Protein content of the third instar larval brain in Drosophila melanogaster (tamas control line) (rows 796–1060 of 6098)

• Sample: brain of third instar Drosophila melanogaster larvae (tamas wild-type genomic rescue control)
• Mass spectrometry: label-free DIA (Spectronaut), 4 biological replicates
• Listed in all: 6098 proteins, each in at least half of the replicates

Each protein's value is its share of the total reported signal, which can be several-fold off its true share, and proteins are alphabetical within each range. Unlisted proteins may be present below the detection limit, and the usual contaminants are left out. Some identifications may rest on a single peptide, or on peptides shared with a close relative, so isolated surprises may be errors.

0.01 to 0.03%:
gene	name
Abp1	Drebrin-like protein
Acbp1	Acyl-CoA binding protein 1, isoform A
ACC	Acetyl-CoA carboxylase
Adh	Alcohol dehydrogenase
Adss	Adenylosuccinate synthetase
AIMP1	AaRS-interacting multifunctional protein 1
Aldh7A1	Aldehyde dehydrogenase (NAD(+))
anon-87Ab	LD21727p
anon-EST:Posey214	Complex I-9kD
anon-WO0118547.80	FI21342p1
AnxB11	Annexin B11
Arp1	Actin-related protein 1
Arpc4	Actin-related protein 2/3 complex subunit 4
Art4	Probable histone-arginine methyltransferase CARMER
AstA	Allatostatin-A
bai	Transmembrane emp24 domain-containing protein bai
Bap111	Brahma associated protein 111kD
Bap60	Brahma-associated protein of 60 kDa
BcDNA:RE63412	E2 ubiquitin-conjugating enzyme
BcDNA:RH09070	RH09070p
BcDNA:RH45308	Cytochrome b5
bcn92	LYR motif-containing protein 4 homolog
bero	UPAR/Ly6 domain-containing protein bero
boi	Brother of ihog, isoform G
bor	ATPase family AAA domain-containing protein 3A homolog
bsd	non-specific serine/threonine protein kinase
bsf	Bicoid stability factor
btz	Protein CASC3
CAH1	Carbonic anhydrase
CAH7	Carbonic anhydrase
Cand1	Cullin-associated NEDD8-dissociated protein 1
Capa	Cardio acceleratory peptide 2b
Cbp53E	Calbindin-32
Cbp80	Nuclear cap-binding protein subunit 1
Ccp84Ae	Ccp84Ae
Ccp84Ag	Ccp84Ag
Cdk1	Cyclin-dependent kinase 1
Cenp-C	Centromeric protein-C, isoform B
CG11460	Uncharacterized protein, isoform B
CG13364	Translation machinery-associated protein 7 homolog
CG1598	ATPase ASNA1 homolog
CG32317	Uncharacterized protein, isoform C
CG3817	RRP15-like protein
CG3950	Uncharacterized protein, isoform H
CG5033	Ribosome biogenesis protein BOP1 homolog
CG7687	LD22337p
CG8728-RA	Alpha-MPP
CG8810	GEO02273p1
CG8858	Proteasome-associated protein ECM29 homolog
CG8891	Inosine triphosphate pyrophosphatase
Chchd2	Coiled-coil-helix-coiled-coil-helix domain containing 2, isoform A
Cip4	Cdc42-interacting protein 4, isoform B
Cka	Connector of kinase to AP-1, isoform E
CkIalpha	Casein kinase I isoform alpha
Clc	Clathrin light chain
clu	Protein clueless
Cpsf5	Cleavage and polyadenylation specificity factor subunit 5
CPT2	Carnitine palmitoyltransferase 2
Ctl1	Choline transporter-like 1
Ctps	CTP synthase
Dap160	Dynamin associated protein 160, isoform G
Dbp80	DEAD-box helicase Dbp80
Dcr-1	Endoribonuclease Dcr-1
Dek	Dek, isoform C
deltaCOP	Coatomer subunit delta
Dh44-R2	Diuretic hormone 44 receptor 2, isoform B
Dmel\CG10051	FXNA-like protease
Dmel\CG12065	Uncharacterized protein, isoform G
Dmel\CG13044	LP19160p
Dmel\CG1371	Nodal modulator 3
Dmel\CG13928	GH11843p
Dmel\CG1416	LD43819p
Dmel\CG14480	AT07420p
Dmel\CG14715	Peptidylprolyl isomerase
Dmel\CG1532	Glyoxalase domain-containing protein 4
Dmel\CG1578	ATP-binding domain-containing protein 4
Dmel\CG2004	LD10016p
Dmel\CG2065	NADP-retinol dehydrogenase
Dmel\CG31075	Uncharacterized protein, isoform A
Dmel\CG31548	Ketoreductase domain-containing protein
Dmel\CG4612	LD36772p
Dmel\CG5044	3-hydroxyisobutyryl-CoA hydrolase, mitochondrial
Dmel\CG5377	FI07666p
Dmel\CG6583	Protein quiver
Dmel\CG8963	Poly(A) binding protein interacting protein 1, isoform E
Dmel\CG8993	GEO01508p1
Dmel\CG9281	ATP-binding cassette sub-family F member 2
Dmel\CG9485	4-alpha-glucanotransferase
Dmel\CG9643	Protein-lysine N-methyltransferase CG9643
Dme_CG7627	FI20146p1
DnaJ-1	DnaJ protein homolog 1
dpa	DNA replication licensing factor MCM4
Dref	DNA replication-related element factor, isoform A
eIF4E1	Eukaryotic translation initiation factor 4E1
Eip55E	Gamma-cystathionase
EMC7	ER membrane protein complex subunit 7
Ent2	Equilibrative nucleoside transporter 2, isoform A
ergic53	Ergic53, isoform A
ERp44	Endoplasmic reticulum protein 44, isoform A
FASN1	3-oxoacyl-[acyl-carrier-protein] reductase
Fdx2	Adrenodoxin-like protein 2, mitochondrial
Fim	Fimbrin
Fpps	Farnesyl pyrophosphate synthase
Gale	UDP-glucose 4-epimerase
Galphaq	G protein alpha q subunit
Galphas	G protein alpha s subunit
Gat	Transporter
GC	Gamma-glutamyl carboxylase, isoform A
GC1	Glutamate carrier 1, isoform A
GCS2alpha	Glucosidase II subunit alpha
Gip	Putative hydroxypyruvate isomerase
Glys	Glycogen [starch] synthase
Gpdh1	Glycerol-3-phosphate dehydrogenase [NAD(+)], cytoplasmic
Grasp65	Grasp65
grsm	Granny smith, isoform F
Grx5	Glutaredoxin-related protein 5, mitochondrial
Gs1l	Probable pseudouridine-5'-phosphatase
GstD3	Inactive glutathione S-transferase D3
GstD9	Glutathione S transferase D9, isoform A
GstT1	Glutathione S transferase T1
Hat1	Histone acetyltransferase type B catalytic subunit
Hcf	Host cell factor
HDAC1	Histone deacetylase HDAC1
hfp	Poly(U)-binding-splicing factor hfp
IA-2	IA-2 protein tyrosine phosphatase, isoform E
Idgf6	Imaginal disk growth factor 6
Idh3b	Isocitric dehydrogenase subunit beta
Idh3g	Isocitrate dehydrogenase (NAD(+)) 3 non-catalytic subunit gamma, isoform A
Inx2	Innexin inx2
Ir75d	Ionotropic receptor 75d
Irp-1B	Citrate hydro-lyase
jing	Jing, isoform I
kcc	Kazachoc, isoform D
Klp98A	Kinesin-like protein Klp98A
krz	Kurtz arrestin
Ktl	GH08630p
l(2)09851	Lethal (2) 09851, isoform A
l(2)gl	Lethal(2) giant larvae protein
l(3)80Fj	Lethal (3) 80Fj, isoform A
Lac	Lachesin
LanA	Laminin subunit alpha
LanB1	Laminin subunit beta-1
Lon	Lon protease homolog, mitochondrial
Lsp1beta	Larval serum protein 1 beta chain
Manf	Mesencephalic astrocyte-derived neurotrophic factor homolog
Mccc1	GM14617p
Mcm3	DNA replication licensing factor Mcm3
Mcm5	DNA replication licensing factor Mcm5
Mcm6	DNA replication licensing factor Mcm6
mEFTs	Elongation factor Ts, mitochondrial
MEP-1	MEP-1, isoform A
Mfe2	Peroxisomal multifunctional enzyme type 2
mgl	Megalin, isoform A
mgr	Prefoldin subunit 3
Mgstl	Glutathione transferase
Mitofilin	MICOS complex subunit Mic60
Mkk4	MAP kinase kinase 4, isoform A
mRpS35	LD06441p
mt:CoI	Cytochrome c oxidase subunit 1
Mtap	S-methyl-5'-thioadenosine phosphorylase
Mtch	LD43650p
Mtp	Microsomal triacylglycerol transfer protein
mtSSB	Single-stranded DNA-binding protein, mitochondrial
NAT1	NAT1, isoform D
ND-18	NADH dehydrogenase [ubiquinone] iron-sulfur protein 4, mitochondrial
ND-24	NADH dehydrogenase (Ubiquinone) 24 kDa subunit, isoform A
ND-39	NADH dehydrogenase (Ubiquinone) 39 kDa subunit, isoform A
ND-49	Complex I-49kD
ND-B12	Complex I-B12
Nfs1	Cysteine desulfurase, mitochondrial
Nmdmc	Bifunctional methylenetetrahydrofolate dehydrogenase/cyclohydrolase, mitochondrial
Nopp140	Nopp140, isoform E
Npc2a	NPC intracellular cholesterol transporter 2 homolog a
Nplp2	Neuropeptide-like 2
Nrx-IV	Neurexin-4
Nt5b	5' nucleotidase B, isoform E
Nup205	Nuclear pore complex protein Nup205
nwk	Protein nervous wreck
Oat	Ornithine aminotransferase, mitochondrial
Obp99b	General odorant-binding protein 99b
ORY	Occludin-Related Y
Ostgamma	GH11935p
otk	Tyrosine-protein kinase-like otk
p47	NSFL1 cofactor p47
Paics	Bifunctional phosphoribosylaminoimidazole carboxylase/phosphoribosylaminoimidazole succinocarboxamide synthetase
Pfas	Phosphoribosylformylglycinamidine synthase
Pgm1	Phosphoglucomutase 1
PHGPx	Glutathione peroxidase
PhLP3	Phosducin-like protein 3
pic	DNA damage-binding protein 1
pix	Protein Pixie
Pka-C1	cAMP-dependent protein kinase catalytic subunit 1
PKD	Serine/threonine-protein kinase
Polr2A	DNA-directed RNA polymerase II subunit RPB1
PPO1	tyrosinase
PPP4R2r	Serine/threonine-protein phosphatase 4 regulatory subunit 2
Prosbeta6	Proteasome subunit beta type-1
Prp39	Pre-mRNA-processing factor 39
prtp	Thioredoxin domain-containing protein 5 homolog
Psat	Phosphoserine aminotransferase
Psi	LD35640p
Q9VKZ7_DROME	Nicalin
r-l	Uridine 5'-monophosphate synthase
R5_3R:17143989..17145881	Argus, isoform C
Rab2	Ras-related protein Rab-2
Rab6	Ras-related protein Rab6
Rac1	Ras-related protein Rac1
Rae1	Protein Rae1
RanBPM	Ran-binding proteins 9/10 homolog
ras	Inosine-5'-monophosphate dehydrogenase
Rat1	5'-3' exoribonuclease 2 homolog
Rbfox1	RNA-binding Fox protein 1, isoform M
ReepB	Receptor expression-enhancing protein
rngo	AT13091p
Rox8	FI04408p
RpL17	Large ribosomal subunit protein uL22
Rpn10	26S proteasome non-ATPase regulatory subunit 4
RpS12	Small ribosomal subunit protein eS12
Saf-B	Scaffold attachment factor B, isoform B
salm	Homeotic protein spalt-major
scf	Reticulocalbin-3
scrib	Scribble, isoform O
ScsbetaG	Succinate--CoA ligase
sds22	GH07711p
Sec24CD	Secretory 24CD, isoform C
Sec61alpha	DSec61alpha
SEC61G1/Sec61gamma	Protein transport protein Sec61 gamma-1 subunit
Sf3b2	LD45152p
sgg	Protein kinase shaggy
Sip1	GH04176p
SkpA	GEO01111p1
Slik	Sterile20-like kinase, isoform F
SmD1	Probable small nuclear ribonucleoprotein Sm D1
SmF	Small nuclear ribonucleoprotein F
smid	Smallminded protein
Smu1	WD40 repeat-containing protein SMU1
sqh	Myosin regulatory light chain sqh
Ssrp	FACT complex subunit Ssrp1
stai	RH02809p
Sxl	Protein sex-lethal
syd	Sunday driver, isoform I
Syn	Synapsin, isoform D
Syt1	Synaptotagmin 1
Taf5	Transcription initiation factor TFIID subunit 5
TfIIS	Transcription elongation factor S-II
Tom70	FI03495p
Torsin	Torsin-like protein
Trap1	Heat shock protein 75 kDa, mitochondrial
Tsf2	Transferrin 2
tst	LD23303p
tws	Protein phosphatase PP2A 55 kDa regulatory subunit
U2A	Probable U2 small nuclear ribonucleoprotein A'
Uba5	Ubiquitin-like modifier-activating enzyme 5
Ubc10	Ubiquitin-conjugating enzyme E2-18 kDa
UGP	UTP--glucose-1-phosphate uridylyltransferase
Urod	Uroporphyrinogen decarboxylase
VAChT	Vesicular acetylcholine transporter
ValRS	Valine--tRNA ligase
Vha100-2	V-type proton ATPase subunit a
Vha16-1	V-type proton ATPase 16 kDa proteolipid subunit c
VhaAC39-1	V-type proton ATPase subunit d 1
Vinc	Vinculin
vnc	N-terminal amino-acid N(alpha)-acetyltransferase NatA
Vps26	Vacuolar protein sorting-associated protein 26
ZnT63C	Zinc transporter 63C, isoform F